# PGM3 – Phosphoacetylglucosamine mutase in Macaca fascicularis

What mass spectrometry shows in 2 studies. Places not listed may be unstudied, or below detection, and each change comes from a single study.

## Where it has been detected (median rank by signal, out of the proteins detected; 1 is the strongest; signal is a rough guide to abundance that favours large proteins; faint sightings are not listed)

  liver	#1200 of 4300 (1 study)
  spinal cord	#1700 of 5200 (1 study)
  cerebral cortex	#3500 of 5300 (1 study)